Igfbp5 (Insulin-like growth factor-binding protein 5), Mus musculus

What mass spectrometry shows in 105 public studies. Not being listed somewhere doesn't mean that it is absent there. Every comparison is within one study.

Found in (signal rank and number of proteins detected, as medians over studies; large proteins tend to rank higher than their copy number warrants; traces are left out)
cerebrospinal fluid | no. 270 of 1500 (6 studies, 140 to 400)
amniotic fluid | no. 200 of 530 (1 study)
blood serum | no. 370 of 840 (3 studies, 130 to 500)
blood myeloid cells | no. 1000 of 6000 (1 study)
blood plasma | no. 440 of 890 (8 studies, middle half 300 to 520)
spinal cord stem cell cultures | no. 1300 of 7700 (1 study)
kidney glomerulus | no. 1500 of 8800 (1 study)
C2C12 myotubes | no. 1100 of 4700 (2 studies, 520 to 1700)
urine | no. 590 of 1300 (2 studies, 140 to 1000)
synovial fluid | no. 720 of 2000 (1 study)
suprachiasmatic nucleus | no. 660 of 1500 (1 study)
glomerulus | no. 1500 of 7400 (2 studies, 1000 to 2000)
thoracic aorta | no. 2400 of 7900 (1 study)
cortico-hippocampal neurons | no. 1700 of 3800 (1 study)
gastrocnemius muscle | no. 1700 of 3800 (4 studies, 1000 to 2300)
sciatic nerve | no. 2300 of 6700 (4 studies, 2100 to 3000)
pulmonary artery smooth muscle cells | no. 1400 of 2200 (1 study)
quadriceps muscle | no. 2100 of 4700 (2 studies, 1600 to 2600)
muscle stem cells | no. 2500 of 6900 (1 study)
skeletal muscle | no. 2100 of 4600 (5 studies, 1200 to 2800)
muscle | no. 1900 of 3500 (1 study)
C2C12 cells | no. 2500 of 6100 (2 studies, 2000 to 3100)
cortical neurons | no. 3100 of 7700 (2 studies, 1600 to 4600)
embryo head | no. 3100 of 7400 (1 study)
glomeruli | no. 3600 of 9700 (1 study)
mast cells | no. 3000 of 6600 (1 study)
tendon | no. 2300 of 3600 (1 study)
aorta | no. 2700 of 4600 (2 studies, 2500 to 2900)
diaphragm | no. 3100 of 6100 (1 study)
brain | no. 3600 of 7800 (5 studies, 1400 to 5100)
cultured microglia | no. 3400 of 7000 (1 study)
hypothalamus | no. 3300 of 6300 (3 studies, 3300 to 3700)
neural progenitor cells | no. 2800 of 4600 (2 studies, 1100 to 4600)
ovary | no. 3700 of 7900 (1 study)
podocytes | no. 3600 of 7400 (1 study)
glomerular endothelial cells | no. 2700 of 4000 (1 study)
somites | no. 3700 of 7500 (1 study)
left atrium | no. 3300 of 5500 (1 study)
right atrium | no. 3400 of 5500 (2 studies, 3200 to 3600)
stomach | no. 4300 of 8000 (2 studies, 3800 to 4700)
kidney | no. 4300 of 8200 (3 studies, 4100 to 4600)
colon | no. 4500 of 8700 (2 studies, 3900 to 5200)
head | no. 3700 of 5800 (1 study)
pancreatic islets | no. 4300 of 7200 (2 studies, 4100 to 4400)
visceral adipose tissue | no. 4700 of 8700 (1 study)
primary myoblasts | no. 3900 of 6000 (1 study)
liver | no. 4800 of 9000 (2 studies, 3700 to 5900)
primary neurons | no. 5000 of 9200 (1 study)
anterior presomitic mesoderm | no. 4600 of 7500 (1 study)
cortical astrocytes | no. 4300 of 6500 (1 study)
subcutaneous adipose tissue | no. 5000 of 8700 (1 study)
thalamus | no. 5100 of 8800 (1 study)
spinal cord | no. 4600 of 6900 (1 study)
posterior presomitic mesoderm | no. 4900 of 7400 (1 study)
lung | no. 5400 of 9100 (2 studies, 5400 to 5500)
brown adipose tissue | no. 5100 of 7900 (1 study)

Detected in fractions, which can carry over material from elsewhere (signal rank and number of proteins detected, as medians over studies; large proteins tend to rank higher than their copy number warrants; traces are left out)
blood serum, depleted of abundant proteins | no. 38 of 1700 (2 studies, 36 to 40)
8661 pancreatic cancer cells, culture medium | no. 53 of 2600 (1 study)
dermal fibroblasts, extracellular matrix | no. 19 of 250 (1 study)
C2C12 myotubes, culture medium | no. 47 of 1200 (1 study)
cortical cultures, culture medium | no. 130 of 2500 (1 study)
dermal fibroblasts, culture medium | no. 94 of 1100 (2 studies, 70 to 120)
astrocytes, culture medium | no. 170 of 3400 (1 study)
blood plasma, extracellular vesicles | no. 120 of 1500 (1 study)
blood serum, LDL | no. 94 of 400 (1 study)
reprogrammed hepatocytes, culture medium | no. 270 of 1700 (1 study)
blood serum, VLDL | no. 280 of 960 (1 study)
dermal microvascular endothelial cells, extracellular vesicles | no. 570 of 3300 (1 study)

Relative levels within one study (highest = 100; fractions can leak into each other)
kidney 100, brain 85, liver 49
sciatic nerve 100
somites 100, anterior presomitic mesoderm 53, posterior presomitic mesoderm 43
striatum 100, septum 95, tectum 77, hippocampus 69, down to frontal cortex 43

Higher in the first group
conditioned serum-free medium of differentiated C2C12 myotubes | insulin (10 nM, 6 h) vs untreated | 2x (n=5)
decellularized extracellular matrix of colon from mice | DSS colitis day 10 vs healthy | 8.2x (n=5)
decellularized extracellular matrix of colon from mice | DSS colitis day 80 vs healthy | 3.8x (n=5)
corpus callosum of mice | lysolecithin lesion at 7 dpi vs no injection | quantified only in 7 dpi (n=4)
corpus callosum of mice | lysolecithin lesion at 14 dpi vs no injection | quantified only in 14 dpi (n=5)
mouse embryonic stem cell-derived gastruloids | 120 h vs 0 h | quantified only in 120 h (n=3)
cultured mouse keratinocytes co-cultured with dermal fibroblasts | Foxn1 overexpression vs GFP control, both in hypoxia | 1.5x
kidney of male mice | ischemia-reperfusion injury vs sham, both on methionine-deprived diet | 1.5x (n=3)
cultured primary mouse mast cells | IL-4 vs untreated | 11x (n=4)
cultured primary mouse mast cells | IgE and IL-4 vs untreated | 12x (n=4)
cultured primary mouse mast cells | IL-4 and IL-33 vs untreated | 9.6x (n=4)
cultured primary mouse mast cells | IgE, IL-4 and IL-33 vs untreated | 11x (n=4)
24 h urine collections from adult LRP2(fl/fl);apoE-Cre mice | proximal tubule megalin deletion vs Cre-negative control, before cardiac arrest and CPR | 15x (n=2)

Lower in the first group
top7-abundant-protein-depleted plasma of C57BL/6J mice | LPS (4 h) vs saline | 3x (n=3)
blood plasma of ApoE knockout mice | Stab2 knockout vs Stab2 wild type, both on ApoE knockout background | 8.7x (n=5)
blood plasma of mice | Stab2 knockout vs wild type | quantified only in Wild type (n=5)
blood plasma of C57BL/6 (Black) mice | 12 days after Trypanosoma brucei brucei infection vs before infection, in control Black mice | 6.9x (n=3)
blood plasma of haptoglobin-knockout mice | 12 days after Trypanosoma brucei brucei infection vs before infection, in haptoglobin-knockout mice | 15x (n=3)
brain of C57BL/6J mice | 4 weeks vs 1 week of age | 2.3x (n=9)
C2C12 mouse myotubes | T-cadherin siRNA vs control siRNA | 1.7x (n=4)
cerebrospinal fluid of mice | 18 months vs 3 months of age, A30P transgenic | 1.8x (n=6)
cultured dorsal root ganglion explants of adult wild-type mice | oxaliplatin (50 uM, 48 h) vs vehicle | 1.5x (n=4)
cultured dorsal root ganglion explants of adult wild-type mice | oxaliplatin (25 uM, 48 h) vs vehicle | quantified only in Vehicle (n=4)
gastrocnemius muscle of adult male mice | COX10 knockout vs wild type | 2.9x (n=3)
pancreatic islets of female mice | beta-cell Vps41 knockout vs floxed control | 2.5x (n=3)
primary hepatocytes isolated from liver of adult male C57BL/6NTac mice and 2D-cultured vs liver of adult male C57BL/6NTac mice | 24 h 2D culture of primary hepatocytes vs whole liver | quantified only in Liver (n=8)

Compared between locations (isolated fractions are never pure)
Mus musculus nuclear extract | kidney vs liver, ZT4 | 4.7x higher (n=3)
Mus musculus nuclear extract | kidney vs liver, ZT7 | 4.6x higher (n=3)
heart tissue of mice | left atrium vs left ventricle | 7.8x higher (n=3)
Mus musculus | liver vs brain | 1.7x lower (n=2)

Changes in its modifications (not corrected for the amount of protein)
S115 phosphorylation (Q07079): quiescent primary lung fibroblasts from mice, grown to confluence in culture | 450 mOsm/l medium vs 350 mOsm/l control, both at 37 °C | 1.6x higher (n=2)